# v – Tryptophan 2,3-dioxygenase in Drosophila melanogaster [P20351]

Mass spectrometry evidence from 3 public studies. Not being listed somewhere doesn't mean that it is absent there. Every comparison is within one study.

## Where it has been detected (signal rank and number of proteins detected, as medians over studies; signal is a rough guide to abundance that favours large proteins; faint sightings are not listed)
- prepupa  rank 1700 of 6900 (1 study)
- larva  rank 2500 of 5100 (2 studies, 2300 to 2700)

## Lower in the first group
- POLγ exonuclease-deficient mtDNA mutator vs tamas wild-type control [fat body of third instar Drosophila melanogaster larvae]: 2.3x (n=4)

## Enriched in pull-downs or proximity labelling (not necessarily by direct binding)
- Golgi Mgat2-TurboID vs lacZ without TurboID [NeutrAvidin pull-downs of biotinylated proteins from fat body of Drosophila melanogaster larvae 6 h after wing imaginal disc ablation]: quantified only in Golgi Mgat2-TurboID (n=3)
- cytosolic V5-TurboID vs lacZ without TurboID [NeutrAvidin pull-downs of biotinylated proteins from fat body of Drosophila melanogaster larvae 6 h after wing imaginal disc ablation]: quantified only in cytosolic V5-TurboID (n=3)
- Golgi Mgat2-TurboID vs lacZ without TurboID [NeutrAvidin pull-downs of biotinylated proteins from fat body of Drosophila melanogaster larvae 0 h after wing imaginal disc ablation]: quantified only in Golgi Mgat2-TurboID (n=3)
- cytosolic V5-TurboID vs lacZ without TurboID [NeutrAvidin pull-downs of biotinylated proteins from fat body of Drosophila melanogaster larvae 0 h after wing imaginal disc ablation]: quantified only in cytosolic V5-TurboID (n=3)
- cytosolic V5-TurboID vs lacZ without TurboID [NeutrAvidin pull-downs of biotinylated proteins from fat body of non-ablated Drosophila melanogaster larvae, sampled at the 0 h time point]: 17x (n=3)